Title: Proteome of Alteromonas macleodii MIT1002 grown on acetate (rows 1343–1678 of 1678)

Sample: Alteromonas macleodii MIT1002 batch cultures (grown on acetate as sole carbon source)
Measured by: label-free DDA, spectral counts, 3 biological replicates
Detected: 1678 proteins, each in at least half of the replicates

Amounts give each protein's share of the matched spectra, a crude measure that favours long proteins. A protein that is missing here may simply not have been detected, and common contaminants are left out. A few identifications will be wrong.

1343. putative urate catabolism protein (VTP51782.1) [77 ppm]
1344. flagellar FliL protein (VTP50060.1) [77 ppm]
1345. peptide-methionine (S)-S-oxide reductase (VTP55363.1) [77 ppm]
1346. Opacity protein (VTP55207.1) [77 ppm]
1347. general secretion pathway protein J (VTP56470.1) [77 ppm]
1348. cell elongation-specific peptidoglycan biosynthesis regulator RodA (VTP52312.1) [76 ppm]
1349. response regulator receiver modulated metal dependent phosphohydrolase (VTP52152.1) [76 ppm]
1350. orotidine-5'-phosphate decarboxylase (VTP52964.1) [76 ppm]
1351. ribosome biogenesis GTPase (VTP50480.1) [76 ppm]
1352. Uncharacterized conserved protein (VTP53283.1) [76 ppm]
1353. DNA helicase/exodeoxyribonuclease V (VTP53311.1) [76 ppm]
1354. Sulfotransferase family protein (VTP51887.1) [76 ppm]
1355. lon-related putative ATP-dependent protease (VTP52330.1) [76 ppm, found in 2 of 3]
1356. hypothetical protein MIT1002_00583 (VTP50562.1) [76 ppm, found in 2 of 3]
1357. ABC-type amino acid transport substrate-binding protein (VTP50789.1) [75 ppm]
1358. aldose 1-epimerase (VTP50178.1) [75 ppm]
1359. dimethyladenosine transferase (VTP50759.1) [75 ppm]
1360. 6-glucosidases (VTP52520.1) [75 ppm]
1361. PAS domain S-box-containing protein (VTP51572.1) [75 ppm]
1362. methyl-accepting chemotaxis protein (VTP54094.1) [75 ppm]
1363. bacterial translation initiation factor 1 (bIF-1) (VTP52282.1) [75 ppm, found in 2 of 3]
1364. Peptidase family M23 (VTP52580.1) [74 ppm]
1365. DeoR family (VTP55115.1) [74 ppm]
1366. hypothetical protein MIT1002_01815 (VTP52244.1) [74 ppm]
1367. DNA-binding transcriptional regulator (VTP53267.1) [74 ppm]
1368. hypothetical protein MIT1002_03891 (VTP56288.1) [74 ppm]
1369. RNA polymerase (VTP50604.1) [73 ppm, found in 2 of 3]
1370. NAD(P)-dependent dehydrogenase (VTP53141.1) [71 ppm, found in 2 of 3]
1371. TonB-dependent receptor (VTP56180.1) [70 ppm, found in 2 of 3]
1372. hypothetical protein MIT1002_02576 (VTP53721.1) [69 ppm]
1373. 3-deoxy-manno-octulosonate cytidylyltransferase (CMP-KDO synthetase) (VTP52470.1) [69 ppm]
1374. DUF218 family (VTP54221.1) [69 ppm]
1375. iron complex outermembrane recepter protein (VTP51207.1) [69 ppm]
1376. lipoprotein-releasing system permease protein (VTP51924.1) [69 ppm]
1377. PAS domain S-box-containing protein (VTP51983.1) [69 ppm]
1378. cell division protein FtsN (VTP55837.1) [68 ppm]
1379. molybdate transport system ATP-binding protein (VTP53241.1) [68 ppm]
1380. beta-N-acetylhexosaminidase (VTP51914.1) [68 ppm]
1381. Short-chain dehydrogenase (VTP54048.1) [68 ppm]
1382. hypothetical protein MIT1002_01911 (VTP52432.1) [67 ppm]
1383. Sugar phosphate isomerase/epimerase (VTP50355.1) [67 ppm]
1384. protein of unknown function (DUF2383) (VTP53612.1) [67 ppm]
1385. OmpR family (VTP56444.1) [67 ppm]
1386. hypothetical protein MIT1002_00043 (VTP50036.1) [67 ppm]
1387. Ribose 5-phosphate isomerase RpiB (VTP55107.1) [67 ppm]
1388. iron(III) transport system permease protein (VTP50107.1) [67 ppm]
1389. Endonuclease/Exonuclease/phosphatase family protein (VTP51170.1) [67 ppm]
1390. flagellar biosynthetic protein FliP (VTP51069.1) [67 ppm]
1391. flavodoxin II (VTP55369.1) [67 ppm]
1392. peptide/nickel transport system permease protein (VTP54410.1) [67 ppm]
1393. Peptidase family M48 (VTP54641.1) [67 ppm]
1394. curli production assembly/transport component CsgE (VTP55185.1) [67 ppm]
1395. flagellar biosynthesis protein FlhA (VTP51074.1) [67 ppm]
1396. hypothetical protein MIT1002_03650 (VTP55809.1) [67 ppm]
1397. Sulfotransferase family protein (VTP55624.1) [66 ppm]
1398. Protein of unknown function (DUF3301) (VTP50971.1) [66 ppm]
1399. glycogen operon protein (VTP53389.1) [66 ppm]
1400. GTP cyclohydrolase I (VTP56022.1) [66 ppm]
1401. 2-C-methyl-D-erythritol 2 (VTP50609.1) [66 ppm]
1402. flagellar motor switch protein FliN/FliY (VTP51067.1) [66 ppm]
1403. protein of unknown function (DUF1904) (VTP55038.1) [66 ppm]
1404. diguanylate cyclase/phosphodiesterase (VTP51318.1) [66 ppm]
1405. flagellar motor switch protein FliG (VTP51060.1) [65 ppm]
1406. hypothetical protein MIT1002_01935 (VTP52480.1) [65 ppm]
1407. DNA-binding regulatory protein (VTP50823.1) [65 ppm]
1408. hypothetical protein MIT1002_04094 (VTP56692.1) [65 ppm]
1409. iron complex outermembrane recepter protein (VTP51552.1) [65 ppm]
1410. hypothetical protein MIT1002_03061 (VTP54659.1) [65 ppm]
1411. Tat (twin-arginine translocation) pathway signal sequence (VTP56406.1) [65 ppm]
1412. octaprenyl-diphosphate synthase (VTP50558.1) [65 ppm]
1413. Murein DD-endopeptidase MepM and murein hydrolase activator NlpD (VTP54825.1) [65 ppm]
1414. Mn2+ and Fe2+ transporters of the NRAMP family (VTP50533.1) [65 ppm]
1415. Lysophospholipase L1 (VTP53481.1) [65 ppm]
1416. TetR family (VTP50040.1) [65 ppm]
1417. PTSINtr with GAF domain (VTP50627.1) [65 ppm]
1418. TetR family (VTP55247.1) [65 ppm]
1419. LuxR family (VTP55149.1) [65 ppm]
1420. flavodoxin I (VTP53177.1) [65 ppm]
1421. Acetyl-CoA acetyltransferase (VTP55036.1) [65 ppm]
1422. MSHA pilin protein MshA (VTP50205.1) [65 ppm, found in 2 of 3]
1423. Protein of unknown function (DUF3450) (VTP50735.1) [65 ppm, found in 2 of 3]
1424. Protein of unknown function (DUF2491) (VTP54177.1) [65 ppm, found in 2 of 3]
1425. N-acyl amino acid synthase (VTP54223.1) [65 ppm, found in 2 of 3]
1426. anthranilate synthase (VTP51506.1) [64 ppm]
1427. 23S rRNA Gm-2251 2'-O-methyltransferase (VTP55700.1) [64 ppm]
1428. 2-hydroxymuconate semialdehyde dehydrogenase (VTP52798.1) [64 ppm]
1429. apolipoprotein D and lipocalin family protein (VTP56008.1) [64 ppm]
1430. 16S rRNA processing protein RimM (VTP51292.1) [63 ppm, found in 2 of 3]
1431. S subunit (VTP55291.1) [63 ppm, found in 2 of 3]
1432. ATP-dependent RNA helicase DbpA (VTP56002.1) [63 ppm, found in 2 of 3]
1433. VTP56578.1 [63 ppm, found in 2 of 3]
1434. chromosome partitioning protein (VTP56748.1) [63 ppm, found in 2 of 3]
1435. tRNA uridine 5-carboxymethylaminomethyl modification enzyme (VTP56752.1) [63 ppm, found in 2 of 3]
1436. tRNA (cytidine32/uridine32-2'-O)-methyltransferase (VTP54151.1) [62 ppm, found in 2 of 3]
1437. VTP52998.1 [62 ppm, found in 2 of 3]
1438. Predicted acylesterase/phospholipase RssA (VTP53717.1) [58 ppm, found in 2 of 3]
1439. methyl-accepting chemotaxis protein (VTP50132.1) [58 ppm, found in 2 of 3]
1440. hypothetical protein MIT1002_00755 (VTP50733.1) [58 ppm]
1441. aspartyl protease family protein (VTP54551.1) [58 ppm]
1442. Cu(I)/Ag(I) efflux system membrane protein CusA/SilA (VTP50242.1) [58 ppm, found in 2 of 3]
1443. hypothetical protein MIT1002_03704 (VTP55917.1) [57 ppm]
1444. diguanylate cyclase (GGDEF) domain-containing protein (VTP56290.1) [57 ppm]
1445. type IV pilus assembly protein PilN (VTP50437.1) [57 ppm]
1446. regulator of ribonuclease activity A (VTP50155.1) [57 ppm]
1447. hypothetical protein MIT1002_01639 (VTP51906.1) [57 ppm]
1448. Phenylpropionate dioxygenase (VTP53765.1) [57 ppm]
1449. Predicted esterase of the alpha/beta hydrolase fold (VTP50127.1) [57 ppm, found in 2 of 3]
1450. Uncharacterised nucleotidyltransferase (VTP54211.1) [57 ppm, found in 2 of 3]
1451. imidazole glycerol phosphate synthase subunit hisH (VTP53839.1) [57 ppm, found in 2 of 3]
1452. Toxin co-regulated pilus biosynthesis protein Q (VTP54299.1) [56 ppm]
1453. NAD(P)H-dependent FMN reductase (VTP51162.1) [56 ppm]
1454. DNA helicase/exodeoxyribonuclease V (VTP53315.1) [56 ppm]
1455. phosphate:acyl-[acyl carrier protein] acyltransferase (VTP52082.1) [56 ppm]
1456. Protein of unknown function (DUF3307) (VTP52207.1) [56 ppm]
1457. hypothetical protein MIT1002_00806 (VTP50784.1) [56 ppm]
1458. ADP-ribose pyrophosphatase YjhB (VTP50705.1) [56 ppm]
1459. zinc-binding alcohol dehydrogenase family protein (VTP53618.1) [56 ppm]
1460. hypothetical protein MIT1002_01116 (VTP51090.1) [56 ppm]
1461. DNA polymerase III (VTP52322.1) [56 ppm]
1462. Hypothetical protein MIT1002_03914 (VTP56334.1) [56 ppm]
1463. LacI family (VTP52536.1) [56 ppm]
1464. type II secretion system protein M (GspM) (VTP56476.1) [56 ppm]
1465. ribonuclease P protein component (VTP56768.1) [56 ppm]
1466. member 2/3/5 (VTP53566.1) [56 ppm, found in 2 of 3]
1467. ApaG protein (VTP50758.1) [55 ppm]
1468. TonB-dependent receptor (VTP55101.1) [55 ppm]
1469. GST-like protein (VTP50442.1) [55 ppm]
1470. endoglucanase (VTP55379.1) [55 ppm]
1471. 23S rRNA m(5)C-1962 methyltransferase (VTP52006.1) [55 ppm]
1472. hypothetical protein MIT1002_00403 (VTP50388.1) [55 ppm]
1473. hypothetical protein MIT1002_02852 (VTP54243.1) [55 ppm]
1474. PhoT family (VTP50852.1) [55 ppm]
1475. 3-diacylglucosamine hydrolase (VTP53594.1) [55 ppm]
1476. Xaa-Pro aminopeptidase (VTP54498.1) [55 ppm]
1477. UDP-3-O-[3-hydroxymyristoyl] glucosamine N-acyltransferase (VTP53963.1) [55 ppm]
1478. protein of unknown function (DUF4112) (VTP56070.1) [55 ppm]
1479. iron complex outermembrane recepter protein (VTP56174.1) [55 ppm]
1480. AmpD protein (VTP54549.1) [55 ppm]
1481. flagellar protein FliO/FliZ (VTP51068.1) [55 ppm]
1482. Putative effector of murein hydrolase (VTP50909.1) [55 ppm]
1483. NAD+ diphosphatase (VTP56100.1) [55 ppm]
1484. XTP/dITP diphosphohydrolase (VTP50916.1) [55 ppm, found in 2 of 3]
1485. CPA2 family (VTP52858.1) [55 ppm, found in 2 of 3]
1486. DamX protein (VTP50431.1) [55 ppm, found in 2 of 3]
1487. choice-of-anchor B domain-containing protein (VTP50901.1) [55 ppm, found in 2 of 3]
1488. triphosphatase (VTP50623.1) [55 ppm, found in 2 of 3]
1489. GTP-binding protein Era (VTP53981.1) [54 ppm]
1490. maleylacetoacetate isomerase (VTP51120.1) [54 ppm]
1491. chromosome partitioning protein (VTP51082.1) [54 ppm]
1492. Adenylate and Guanylate cyclase catalytic domain-containing protein (VTP53797.1) [54 ppm]
1493. hypothetical protein MIT1002_00085 (VTP50077.1) [54 ppm]
1494. ribonuclease J (VTP53323.1) [54 ppm]
1495. MaoC like domain-containing protein (VTP53998.1) [54 ppm]
1496. Uncharacterized conserved protein YaeQ (VTP54438.1) [54 ppm]
1497. 6-dideoxy-N-acetyl-beta-L-altrosamine transaminase (VTP51052.1) [54 ppm]
1498. NTE family protein (VTP52888.1) [54 ppm]
1499. TIGR02647 family protein (VTP55718.1) [54 ppm]
1500. hypothetical protein MIT1002_01971 (VTP52552.1) [53 ppm, found in 2 of 3]
1501. Succinylglutamate desuccinylase / Aspartoacylase family protein (VTP51464.1) [53 ppm, found in 2 of 3]
1502. N-acetylglucosamine 6-phosphate deacetylase (VTP50887.1) [53 ppm, found in 2 of 3]
1503. Fatty acid desaturase (VTP51179.1) [53 ppm, found in 2 of 3]
1504. Glucose/arabinose dehydrogenase (VTP50745.1) [53 ppm, found in 2 of 3]
1505. ribosome-associated protein (VTP50220.1) [53 ppm, found in 2 of 3]
1506. uncharacterized radical SAM protein YgiQ (VTP52201.1) [53 ppm, found in 2 of 3]
1507. 16S rRNA (cytosine1402-N4)-methyltransferase (VTP54602.1) [53 ppm, found in 2 of 3]
1508. 5'-deoxynucleotidase (VTP53207.1) [53 ppm, found in 2 of 3]
1509. alpha chain (VTP51498.1) [53 ppm, found in 2 of 3]
1510. molybdopterin molybdochelatase (VTP53059.1) [53 ppm, found in 2 of 3]
1511. Glycosyl transferase family 2 (VTP55648.1) [52 ppm, found in 2 of 3]
1512. response regulator receiver protein (VTP51308.1) [52 ppm, found in 2 of 3]
1513. farnesyl diphosphate synthase (VTP53941.1) [52 ppm, found in 2 of 3]
1514. glutamate 5-kinase (VTP56617.1) [52 ppm, found in 2 of 3]
1515. iron complex outermembrane recepter protein (VTP56222.1) [52 ppm, found in 2 of 3]
1516. hypothetical protein MIT1002_03240 (VTP54996.1) [52 ppm, found in 2 of 3]
1517. HD-GYP domain (VTP50921.1) [52 ppm, found in 2 of 3]
1518. ABC-2 type transport system permease protein (VTP52220.1) [52 ppm, found in 2 of 3]
1519. MFS transporter (VTP56194.1) [47 ppm, found in 2 of 3]
1520. CDP-diacylglycerol--serine O-phosphatidyltransferase (VTP53893.1) [46 ppm, found in 2 of 3]
1521. SSS family (VTP50181.1) [46 ppm, found in 2 of 3]
1522. OmpR family (VTP50787.1) [46 ppm, found in 2 of 3]
1523. membrane-bound lytic murein transglycosylase B (VTP50393.1) [46 ppm]
1524. Cu+-exporting ATPase (VTP50320.1) [46 ppm]
1525. phospholipid/cholesterol/gamma-HCH transport system substrate-binding protein (VTP50814.1) [46 ppm]
1526. hypothetical protein MIT1002_03864 (VTP56234.1) [46 ppm]
1527. molecular chaperone IbpA (VTP51592.1) [46 ppm]
1528. hypothetical protein MIT1002_01355 (VTP51376.1) [46 ppm]
1529. OmpR family (VTP52062.1) [46 ppm]
1530. FecR family protein (VTP51206.1) [46 ppm]
1531. acyl-phosphate glycerol-3-phosphate acyltransferase (VTP50718.1) [46 ppm]
1532. AarF/ABC1/UbiB family (VTP56625.1) [46 ppm]
1533. hypothetical protein MIT1002_03618 (VTP55726.1) [46 ppm]
1534. DUF1428 family (VTP54821.1) [46 ppm]
1535. hypothetical protein MIT1002_00070 (VTP50063.1) [46 ppm]
1536. imidazole glycerol phosphate synthase subunit hisF (VTP53843.1) [46 ppm]
1537. membrane fusion protein (VTP50706.1) [46 ppm]
1538. hypothetical protein MIT1002_02959 (VTP54458.1) [46 ppm]
1539. hypothetical protein MIT1002_01614 (VTP51857.1) [45 ppm]
1540. Uncharacterized iron-regulated membrane protein (VTP55024.1) [45 ppm]
1541. Acyltransferase (VTP55347.1) [45 ppm]
1542. CDP-diacylglycerol--glycerol-3-phosphate 3-phosphatidyltransferase (VTP52906.1) [45 ppm]
1543. MFP subunit (VTP53195.1) [45 ppm]
1544. DsbA family (VTP53235.1) [45 ppm]
1545. phytochrome sensor hybrid histidine kinase (VTP54470.1) [45 ppm]
1546. ACT domain protein (VTP50850.1) [45 ppm]
1547. vitamin B12 transport system ATP-binding protein (VTP51438.1) [45 ppm]
1548. Uncharacterized iron-regulated membrane protein (VTP52190.1) [45 ppm]
1549. hypothetical protein MIT1002_03431 (VTP55367.1) [44 ppm, found in 2 of 3]
1550. GTP cyclohydrolase I (VTP56228.1) [44 ppm, found in 2 of 3]
1551. diguanylate phosphodiesterase (VTP55867.1) [44 ppm, found in 2 of 3]
1552. capsular polysaccharide transport system ATP-binding protein (VTP50950.1) [44 ppm, found in 2 of 3]
1553. hypothetical protein MIT1002_03532 (VTP55570.1) [44 ppm, found in 2 of 3]
1554. 7-cyano-7-deazaguanine reductase (VTP50964.1) [44 ppm, found in 2 of 3]
1555. 2OG-Fe(II) oxygenase superfamily protein (VTP51132.1) [44 ppm, found in 2 of 3]
1556. Tetratricopeptide repeat-containing protein (VTP55941.1) [44 ppm, found in 2 of 3]
1557. TonB protein C-terminal (VTP50541.1) [44 ppm]
1558. 16S rRNA G1207 methylase RsmC (VTP50668.1) [44 ppm]
1559. hypothetical protein MIT1002_02962 (VTP54464.1) [44 ppm]
1560. stringent starvation protein B (VTP50796.1) [44 ppm]
1561. Acid stress-induced BolA-like protein IbaG/YrbA (VTP50817.1) [44 ppm]
1562. H+/Cl- antiporter ClcA (VTP54865.1) [44 ppm]
1563. lipid-A-disaccharide synthase (VTP50991.1) [44 ppm]
1564. type IV pilus assembly protein PilC (VTP54557.1) [44 ppm]
1565. adenylylsulfate kinase (VTP51238.1) [44 ppm]
1566. 3-hydroxyisobutyrate dehydrogenase (VTP55169.1) [44 ppm]
1567. 4-hydroxy-3-methylbut-2-enyl diphosphate reductase (VTP54034.1) [44 ppm]
1568. Fe/S biogenesis protein NfuA (VTP56544.1) [44 ppm]
1569. transglutaminase-like cysteine proteinase BTLCP (VTP51868.1) [44 ppm]
1570. thiamine-phosphate kinase (VTP53947.1) [44 ppm]
1571. Exodeoxyribonuclease VII small subunit (VTP53939.1) [44 ppm]
1572. choline/glycine/proline betaine transport protein (VTP52234.1) [44 ppm]
1573. hypothetical protein MIT1002_02607 (VTP53783.1) [44 ppm]
1574. hypothetical protein MIT1002_01903 (VTP52416.1) [44 ppm]
1575. Sugar (pentulose or hexulose) kinase (VTP55117.1) [44 ppm]
1576. thiamine-phosphate diphosphorylase (VTP50088.1) [44 ppm]
1577. CheY chemotaxis protein or a CheY-like REC (receiver) domain (VTP52596.1) [44 ppm]
1578. VTP53514.1 [44 ppm]
1579. macrolide-specific efflux system (VTP50466.1) [44 ppm]
1580. Fis family (VTP53345.1) [44 ppm]
1581. 2-C-methyl-D-erythritol 4-phosphate cytidylyltransferase (VTP50610.1) [44 ppm]
1582. dihydromonapterin reductase / dihydrofolate reductase (VTP56024.1) [43 ppm, found in 2 of 3]
1583. hypothetical protein MIT1002_03623 (VTP55736.1) [43 ppm, found in 2 of 3]
1584. Protein of unknown function (DUF3080) (VTP51829.1) [43 ppm, found in 2 of 3]
1585. putative peptidoglycan lipid II flippase (VTP54044.1) [43 ppm, found in 2 of 3]
1586. DctP family (VTP53445.1) [43 ppm, found in 2 of 3]
1587. DNA primase (VTP50712.1) [43 ppm, found in 2 of 3]
1588. small GTP-binding protein domain-containing protein (VTP55333.1) [43 ppm, found in 2 of 3]
1589. Imidazole glycerol phosphate synthase subunit HisF (VTP51036.1) [42 ppm, found in 2 of 3]
1590. hypothetical protein MIT1002_01023 (VTP50998.1) [42 ppm, found in 2 of 3]
1591. pilus retraction ATPase PilT (VTP54657.1) [42 ppm, found in 2 of 3]
1592. Uncharacterized conserved protein (VTP55531.1) [42 ppm, found in 2 of 3]
1593. R subunit (VTP55295.1) [42 ppm, found in 2 of 3]
1594. HPt (histidine-containing phosphotransfer) domain-containing protein (VTP51188.1) [42 ppm, found in 2 of 3]
1595. 7-carboxy-7-deazaguanine synthase (VTP51229.1) [42 ppm, found in 2 of 3]
1596. hypothetical protein MIT1002_00358 (VTP50348.1) [42 ppm, found in 2 of 3]
1597. serine/threonine-protein kinase HipA (VTP56698.1) [42 ppm, found in 2 of 3]
1598. Thiol-disulfide isomerase or thioredoxin (VTP53020.1) [42 ppm, found in 2 of 3]
1599. hypothetical protein MIT1002_02249 (VTP53091.1) [42 ppm, found in 2 of 3]
1600. S subunit (VTP54941.1) [42 ppm, found in 2 of 3]
1601. Signal transduction histidine kinase (VTP54517.1) [42 ppm, found in 2 of 3]
1602. nucleoid-associated protein (VTP52576.1) [42 ppm, found in 2 of 3]
1603. Fis family (VTP54893.1) [42 ppm, found in 2 of 3]
1604. Cu(I)/Ag(I) efflux system membrane protein CusA/SilA (VTP54612.1) [42 ppm, found in 2 of 3]
1605. AGCS family (VTP51636.1) [36 ppm, found in 2 of 3]
1606. hypothetical protein MIT1002_01075 (VTP51049.1) [36 ppm, found in 2 of 3]
1607. cytochrome c-type biogenesis protein CcmE (VTP50940.1) [36 ppm, found in 2 of 3]
1608. fructuronate reductase (VTP53457.1) [36 ppm, found in 2 of 3]
1609. fructokinase (VTP56046.1) [35 ppm, found in 2 of 3]
1610. putative acyl-CoA dehydrogenase (VTP54378.1) [34 ppm, found in 2 of 3]
1611. YhdH/YhfP family (VTP53608.1) [34 ppm, found in 2 of 3]
1612. rare lipoprotein A (VTP52310.1) [34 ppm, found in 2 of 3]
1613. CheY chemotaxis protein or a CheY-like REC (receiver) domain (VTP58132.1) [34 ppm]
1614. TPR repeat (VTP53791.1) [34 ppm]
1615. hypothetical protein MIT1002_00616 (VTP50595.1) [34 ppm]
1616. WYL domain-containing protein (VTP50566.1) [34 ppm]
1617. PAS domain S-box-containing protein/diguanylate cyclase (GGDEF) domain-containing protein (VTP51374.1) [34 ppm]
1618. ATP-dependent helicase HrpA (VTP52000.1) [34 ppm]
1619. pterin-4-alpha-carbinolamine dehydratase (VTP52148.1) [34 ppm]
1620. Diacylglycerol kinase family enzyme (VTP52364.1) [34 ppm]
1621. hypothetical protein MIT1002_01913 (VTP52436.1) [34 ppm]
1622. LacI family (VTP56710.1) [34 ppm]
1623. esterase (VTP53173.1) [34 ppm]
1624. cation diffusion facilitator family transporter (VTP52718.1) [34 ppm]
1625. Major royal jelly protein (VTP54382.1) [34 ppm]
1626. DNA polymerase III (VTP54913.1) [34 ppm]
1627. PKHD-type hydroxylase (VTP55956.1) [34 ppm]
1628. DNA-3-methyladenine glycosylase I (VTP55752.1) [34 ppm]
1629. Stress responsive A/B Barrel Domain (VTP55040.1) [34 ppm]
1630. membrane fusion protein (VTP54535.1) [34 ppm]
1631. MFP subunit (VTP51282.1) [34 ppm]
1632. NRAMP (natural resistance-associated macrophage protein) metal ion transporters (VTP54873.1) [34 ppm]
1633. Phospho-N-acetylmuramoyl-pentapeptide-transferase (VTP54592.1) [34 ppm]
1634. hypothetical protein MIT1002_01431 (VTP51510.1) [33 ppm, found in 2 of 3]
1635. acyl-CoA thioester hydrolase (VTP51342.1) [33 ppm, found in 2 of 3]
1636. VTP52588.1 [33 ppm, found in 2 of 3]
1637. ribonuclease D (VTP53743.1) [33 ppm, found in 2 of 3]
1638. diguanylate cyclase (GGDEF) domain-containing protein (VTP51171.1) [33 ppm, found in 2 of 3]
1639. OmpR family (VTP50463.1) [33 ppm, found in 2 of 3]
1640. cobalt-zinc-cadmium efflux system (VTP50303.1) [33 ppm, found in 2 of 3]
1641. hypothetical protein MIT1002_00118 (VTP50109.1) [33 ppm, found in 2 of 3]
1642. NSS family (VTP52660.1) [33 ppm, found in 2 of 3]
1643. 4-beta-glucosidase (VTP56186.1) [33 ppm, found in 2 of 3]
1644. RNA polymerase (VTP51243.1) [33 ppm, found in 2 of 3]
1645. GPH family (VTP56708.1) [33 ppm, found in 2 of 3]
1646. 16S rRNA m(5)C-967 methyltransferase (VTP50015.1) [32 ppm, found in 2 of 3]
1647. Predicted dehydrogenase (VTP56302.1) [32 ppm, found in 2 of 3]
1648. Protein of unknown function (DUF563) (VTP55632.1) [32 ppm, found in 2 of 3]
1649. protein tyrosine phosphatase (VTP54720.1) [32 ppm, found in 2 of 3]
1650. RNA polymerase (VTP51077.1) [32 ppm, found in 2 of 3]
1651. 2-keto-4-pentenoate hydratase/2-oxohepta-3-ene-1 (VTP53737.1) [32 ppm, found in 2 of 3]
1652. Anthranilate phosphoribosyltransferase (VTP50681.1) [32 ppm, found in 2 of 3]
1653. 4-oxalocrotonate tautomerase (VTP52810.1) [32 ppm, found in 2 of 3]
1654. Spx/MgsR family (VTP51722.1) [32 ppm, found in 2 of 3]
1655. DNA recombination protein RmuC (VTP52630.1) [32 ppm, found in 2 of 3]
1656. Fis family (VTP51055.1) [32 ppm, found in 2 of 3]
1657. membrane-bound lytic murein transglycosylase F (VTP51001.1) [32 ppm, found in 2 of 3]
1658. Phosphopantetheine adenylyltransferase (VTP50051.1) [32 ppm, found in 2 of 3]
1659. Mechanosensitive ion channel (VTP50523.1) [32 ppm, found in 2 of 3]
1660. arginine succinyltransferase (VTP50421.1) [32 ppm, found in 2 of 3]
1661. Acyl-CoA dehydrogenase (VTP50078.1) [32 ppm, found in 2 of 3]
1662. Fur family (VTP56104.1) [32 ppm, found in 2 of 3]
1663. flagellar motor switch protein FliM (VTP51066.1) [32 ppm, found in 2 of 3]
1664. GAF domain-containing protein (VTP52652.1) [32 ppm, found in 2 of 3]
1665. Predicted dioxygenase of extradiol dioxygenase family (VTP54668.1) [32 ppm, found in 2 of 3]
1666. hypothetical protein MIT1002_01706 (VTP52034.1) [32 ppm, found in 2 of 3]
1667. HxlR family (VTP51760.1) [32 ppm, found in 2 of 3]
1668. LysR family (VTP51227.1) [32 ppm, found in 2 of 3]
1669. tryptophan halogenase (VTP56700.1) [32 ppm, found in 2 of 3]
1670. molecular chaperone Hsp33 (VTP56452.1) [32 ppm, found in 2 of 3]
1671. Right handed beta helix region (VTP51889.1) [32 ppm, found in 2 of 3]
1672. Pimeloyl-ACP methyl ester carboxylesterase (VTP51948.1) [32 ppm, found in 2 of 3]
1673. cytochrome c-550 PedF (VTP55072.1) [32 ppm, found in 2 of 3]
1674. hypothetical protein MIT1002_02646 (VTP53859.1) [32 ppm, found in 2 of 3]
1675. phenazine biosynthesis protein PhzF family (VTP53109.1) [32 ppm, found in 2 of 3]
1676. integration host factor subunit beta (VTP52972.1) [32 ppm, found in 2 of 3]
1677. tRNA s(2)C-32 sulfurtransferase (VTP52886.1) [32 ppm, found in 2 of 3]
1678. Beta-lactamase (VTP52418.1) [32 ppm, found in 2 of 3]